Rpl18 Large ribosomal subunit protein eL18, Mus musculus (entries 1 to 200 of 602)

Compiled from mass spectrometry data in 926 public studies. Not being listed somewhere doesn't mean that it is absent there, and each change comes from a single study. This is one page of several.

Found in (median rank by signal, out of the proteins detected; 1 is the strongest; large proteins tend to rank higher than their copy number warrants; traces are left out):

BMA3.1A7 cells — no. 19 of 5500 (1 study)
cancer-associated fibroblasts — no. 23 of 5500 (1 study)
pluripotent stem cells — no. 42 of 7000 (1 study)
Paneth cells (Mus musculus with Salmonella enterica) — no. 41 of 4600 (1 study)
Paneth cells — no. 45 of 4600 (1 study)
hematopoietic progenitor cells — no. 56 of 6600 (1 study)
peritoneal macrophages — no. 61 of 6800 (1 study)
neuroblastoma tumor — no. 72 of 8200 (2 studies, 71 to 74)
MEF cells — no. 58 of 5100 (1 study)
BV-2 cells — no. 64 of 6000 (5 studies, 22 to 110)
J774A.1 cells — no. 47 of 3200 (2 studies)
IMG microglial cells — no. 76 of 7700 (2 studies, 24 to 130)
cecal submucosal edema — no. 43 of 2100 (1 study)
preCFU-E bone marrow progenitors — no. 71 of 4400 (1 study)
Pfa1 cells — no. 69 of 4100 (1 study)
liver-recruited macrophages — no. 75 of 4600 (1 study)
Pfa1 embryonic fibroblasts — no. 49 of 1900 (1 study)
Hepa 1-6 cells — no. 88 of 6100 (2 studies, 33 to 140)
neural stem cells — no. 72 of 4000 (3 studies, 25 to 350)
tail tendon — no. 58 of 2300 (1 study)
intestinal epithelial cells — no. 110 of 7300 (1 study)
intestinal crypts — no. 78 of 3800 (2 studies, 17 to 140)
CGR8 cells — no. 100 of 6000 (1 study)
intestinal organoids — no. 88 of 4600 (3 studies, 83 to 260)
CD8+ T cells — no. 110 of 6500 (15 studies, middle half 56 to 130)
colon (Mus musculus with Citrobacter rodentium) — no. 95 of 4700 (1 study)
AML12 cells — no. 89 of 4100 (3 studies, 72 to 180)
mini-oocytes — no. 110 of 6000 (1 study)
pancreatic epithelial cells — no. 100 of 5400 (1 study)
calvarial osteoblasts — no. 99 of 4800 (1 study)
C2C12 cells — no. 120 of 7200 (1 study)
posterior presomitic mesoderm — no. 120 of 7400 (1 study)
kidney glomerulus — no. 140 of 8800 (1 study)
LM3 cells — no. 110 of 5800 (1 study)
T cells — no. 110 of 5100 (4 studies, 58 to 900)
leukemia stem cells — no. 120 of 6100 (2 studies, 93 to 140)
embryonic stem cells — no. 110 of 4900 (26 studies, middle half 68 to 140)
thymus — no. 140 of 7800 (3 studies, 69 to 250)
GT1-7 cells — no. 95 of 3700 (1 study)
Hoxb8 progenitor cells — no. 110 of 4800 (1 study)
cytotoxic T cells — no. 130 of 6600 (5 studies, 94 to 210)
anterior presomitic mesoderm — no. 140 of 7500 (1 study)
embryonic fibroblasts — no. 110 of 4800 (26 studies, middle half 56 to 260)
alveolar macrophages — no. 100 of 4000 (1 study)
somites — no. 140 of 7500 (1 study)
preMegE bone marrow progenitors — no. 110 of 4200 (1 study)
lineage-negative bone marrow cells — no. 110 of 4000 (1 study)
large intestine — no. 160 of 7300 (1 study)
γδT17 cells — no. 140 of 6100 (1 study)
kidney medullary cells — no. 120 of 4200 (1 study)
pancreatic cancer cells — no. 160 of 7100 (1 study)
mIMCD-3 cells — no. 130 of 5100 (2 studies, 100 to 160)
immortalized macrophages — no. 110 of 3400 (2 studies, 100 to 110)
small cell lung cancer cells — no. 140 of 5700 (1 study)
bone marrow monocytes — no. 120 of 4100 (1 study)
peritoneal exudate cells — no. 130 of 4700 (1 study)
tenocytes — no. 160 of 6200 (1 study)
stomach — no. 170 of 7700 (3 studies, 120 to 220)
paw skin — no. 160 of 6900 (2 studies, 140 to 190)
primary myoblasts — no. 140 of 5000 (2 studies, 140 to 150)
induced regulatory T cells — no. 130 of 3800 (1 study)
immortalized bone marrow-derived macrophages — no. 140 of 4400 (5 studies, 58 to 1400)
bone marrow — no. 110 of 2600 (5 studies, 52 to 980)
splenic red pulp macrophages — no. 170 of 6400 (1 study)
spinal cord macrophages — no. 200 of 8400 (1 study)
proximal colon — no. 170 of 5900 (1 study)
lung tumor-derived cells — no. 93 of 1800 (1 study)
CT26 cells — no. 100 of 2100 (1 study)
RAW264.7 cells — no. 140 of 3800 (6 studies, 60 to 420)
head — no. 170 of 5800 (1 study)
prostate — no. 120 of 3100 (2 studies, 120 to 130)
activated B cells — no. 200 of 7800 (2 studies, 86 to 310)
J774A.1 cells (Mus musculus with Mycobacterium smegmatis) — no. 47 of 430 (1 study)
fetal liver HSPCs — no. 140 of 3800 (1 study)
CLU177 cells — no. 150 of 4100 (1 study)
blood progenitor cells — no. 210 of 8300 (1 study)
embryo — no. 170 of 5400 (2 studies, 130 to 220)
osteoclasts — no. 140 of 3400 (1 study)
distal colon — no. 180 of 6000 (1 study)
cardiac outflow tract — no. 190 of 6200 (1 study)
small intestine epithelium — no. 160 of 4200 (2 studies, 62 to 260)
NIH-3T3 cells — no. 160 of 4100 (10 studies, middle half 110 to 230)
blastocyst — no. 160 of 4200 (5 studies, 40 to 250)
Ba/F3 cells — no. 180 of 4900 (3 studies, 160 to 260)
pancreatic cancer organoids — no. 180 of 5100 (1 study)
EpH4 cells — no. 110 of 1800 (1 study)
granulosa cells — no. 150 of 3200 (1 study)
gastruloids — no. 190 of 5000 (1 study)
lung adenocarcinoma cells — no. 200 of 5500 (1 study)
3T3-L1 adipocytes — no. 150 of 3000 (1 study)
T-cell blasts — no. 180 of 4100 (1 study)
hepatoma cells — no. 260 of 8600 (1 study)
pancreas — no. 140 of 2700 (5 studies, 81 to 420)
C2C12 myotubes — no. 170 of 3700 (4 studies, 78 to 340)
Y1 cells — no. 170 of 3400 (1 study)
abscess interface (Mus musculus with Staphylococcus aureus) — no. 140 of 2200 (1 study)
neocortex — no. 210 of 5100 (1 study)
spermatocytes — no. 250 of 7000 (1 study)
cortical cultures — no. 200 of 4200 (1 study)
Hoxb8-derived macrophages — no. 220 of 5100 (2 studies, 150 to 280)
MPC3 cells — no. 150 of 2500 (1 study)
bEnd.3 cells — no. 220 of 5300 (2 studies, 84 to 360)
gonadal white adipocytes — no. 270 of 7600 (1 study)
embryonic cerebral cortex — no. 240 of 6200 (2 studies, 180 to 300)
activated CD4+ T cells — no. 210 of 4600 (2 studies, 190 to 230)
midbrain — no. 220 of 5100 (1 study)
naive CD4+ T cells — no. 180 of 3500 (4 studies, 180 to 830)
hippocampal neurons — no. 270 of 7300 (2 studies, 140 to 400)
spleen — no. 250 of 6100 (13 studies, middle half 130 to 530)
cortical cultures (Mus musculus with Human alphaherpesvirus 1) — no. 210 of 4100 (1 study)
CD4+ T cells — no. 250 of 6100 (9 studies, middle half 180 to 540)
C2C12 myoblasts — no. 130 of 1700 (1 study)
macrophages — no. 240 of 5500 (2 studies, 140 to 350)
calvaria — no. 220 of 4600 (1 study)
muscle stem cells — no. 250 of 5900 (2 studies, 77 to 430)
mammary tumor cells — no. 180 of 2800 (2 studies, 160 to 200)
gonadal adipose tissue — no. 280 of 6400 (1 study)
back skin — no. 210 of 3600 (1 study)
glomerular endothelial cells — no. 230 of 4000 (1 study)
PMJ2-R cells — no. 69 of 370 (1 study)
cultured microglia — no. 300 of 7000 (1 study)
marginal zone B cells — no. 260 of 4900 (1 study)
splenic marginal zone B cells — no. 260 of 4900 (1 study)
kidney abscess (Mus musculus with Staphylococcus aureus) — no. 170 of 2100 (1 study)
jejunum — no. 250 of 4500 (4 studies, 100 to 790)
retinal progenitor cells — no. 260 of 4700 (1 study)
RIL-175 cells — no. 160 of 1900 (1 study)
natural killer cells — no. 260 of 4600 (2 studies, 50 to 470)
ileum — no. 150 of 1600 (3 studies, 130 to 640)
small intestine — no. 280 of 5200 (3 studies, 100 to 400)
Neuro-2a cells — no. 280 of 5200 (4 studies, 59 to 420)
bone marrow stromal cells — no. 110 of 800 (1 study)
forepaw — no. 230 of 3500 (1 study)
naive CD8+ T cells — no. 270 of 4700 (2 studies, 160 to 380)
ileum (Mus musculus with Schistosoma mansoni) — no. 130 of 1100 (1 study)
LSK hematopoietic stem and progenitor cells — no. 150 of 1500 (1 study)
bone marrow-derived macrophages (Mus musculus with Mycobacterium avium) — no. 180 of 2100 (1 study)
cecum — no. 260 of 4200 (1 study)
peritoneal mast cells — no. 270 of 4700 (1 study)
bone marrow-derived dendritic cells — no. 220 of 2900 (2 studies, 150 to 280)
cornea (Mus musculus with Homo sapiens) — no. 120 of 830 (1 study)
reticulocytes — no. 180 of 2000 (1 study)
glomerulus — no. 260 of 4200 (5 studies, 130 to 2200)
colon — no. 240 of 3300 (12 studies, middle half 220 to 370)
splenic CD4+ T cells — no. 170 of 1700 (1 study)
iKras PDAC cells — no. 300 of 5100 (1 study)
pancreatic islets — no. 310 of 5500 (7 studies, 120 to 600)
mast cells — no. 340 of 6600 (1 study)
colon secretory progenitor cells — no. 140 of 1100 (1 study)
hematopoietic stem cells — no. 170 of 1500 (3 studies, 82 to 270)
hippocampal CA pyramidal cell layer — no. 260 of 3800 (1 study)
cortical GFP-negative cells — no. 270 of 3900 (2 studies, 210 to 320)
rod photoreceptors — no. 140 of 1100 (1 study)
testis — no. 310 of 5200 (9 studies, middle half 240 to 770)
colon crypt stem cells — no. 170 of 1600 (1 study)
primary neurons — no. 310 of 5000 (2 studies, 190 to 420)
8-cell embryo — no. 270 of 3900 (2 studies, 180 to 360)
MC3T3 cells — no. 96 of 480 (1 study)
thoracic aorta — no. 390 of 7900 (1 study)
bone marrow pro/pre-B cells — no. 290 of 4200 (1 study)
colon absorptive progenitor cells — no. 180 of 1600 (1 study)
neural progenitor cells — no. 220 of 2400 (3 studies, 40 to 270)
subcutaneous white adipose tissue — no. 350 of 6100 (3 studies, 300 to 870)
forebrain excitatory neurons — no. 310 of 4700 (1 study)
cortical neurons — no. 320 of 4900 (9 studies, middle half 230 to 400)
oocytes and preimplantation embryos — no. 240 of 2600 (1 study)
kidney tubules — no. 360 of 6100 (2 studies, 270 to 460)
bone marrow-derived dendritic cells (Mus musculus with Murine coronavirus) — no. 240 of 2600 (1 study)
microglia — no. 350 of 5600 (10 studies, middle half 180 to 910)
cone photoreceptors — no. 160 of 1100 (1 study)
late 1-cell embryo — no. 350 of 5200 (2 studies, 290 to 420)
cortical thymic epithelial cells — no. 260 of 2900 (1 study)
spermatogonia — no. 370 of 5900 (2 studies, 230 to 520)
preosteoclasts — no. 360 of 5600 (1 study)
fibroblasts — no. 390 of 6400 (2 studies, 200 to 580)
nucleus pulposus — no. 320 of 4300 (1 study)
MutuDC cells — no. 400 of 6400 (1 study)
mesangial cells — no. 290 of 3500 (1 study)
Hoxb8-derived neutrophils — no. 320 of 3900 (1 study)
dentate gyrus granule cell layer — no. 310 of 3700 (1 study)
skin — no. 270 of 2600 (4 studies, 100 to 590)
pre-B cells — no. 290 of 3000 (2 studies, 99 to 480)
oocytes — no. 240 of 2000 (8 studies, middle half 210 to 400)
liver — no. 370 of 4500 (94 studies, middle half 240 to 700)
pelvis — no. 430 of 6100 (1 study)
colon enterocytes — no. 220 of 1500 (1 study)
bone marrow-derived macrophages — no. 340 of 3600 (13 studies, middle half 160 to 770)
spleen B cells — no. 440 of 5900 (2 studies, 270 to 600)
bone marrow neutrophils — no. 350 of 3700 (4 studies, 280 to 1100)
kidney (Mus musculus with Mouse kidney parvovirus) — no. 270 of 2100 (1 study)
RAW264.7 cells (Mus musculus with Streptococcus suis) — no. 310 of 2800 (1 study)
Purkinje cells — no. 300 of 2600 (1 study)
lung tumor — no. 420 of 5000 (2 studies, 210 to 630)
circle of Willis — no. 380 of 4000 (1 study)
reprogrammed hepatocytes — no. 370 of 3800 (1 study)
late 2-cell embryo — no. 440 of 5200 (2 studies, 390 to 480)
colon tuft cells — no. 170 of 830 (1 study)
aortic arch — no. 220 of 1300 (2 studies, 220 to 230)
NSC-34 cells — no. 490 of 6300 (1 study)
MIN6 cells — no. 470 of 5600 (2 studies, 440 to 500)